== Arabidopsis thaliana At1g16560 – Post-GPI attachment to proteins factor 3 ==

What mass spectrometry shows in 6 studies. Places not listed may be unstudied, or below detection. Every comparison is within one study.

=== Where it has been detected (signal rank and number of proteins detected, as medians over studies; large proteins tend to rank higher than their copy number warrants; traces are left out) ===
• seed	#2600 of 7800 (1 study)
• root	#2600 of 7100 (2 studies, 2300 to 2900)
• mature pollen	#2500 of 3700 (1 study)
• seedling	#4200 of 6800 (1 study)

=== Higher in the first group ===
• 6-day-old Arabidopsis thaliana Col-0 seedlings | lincomycin vs untreated, in Col-0 | 2.7-fold (n=3)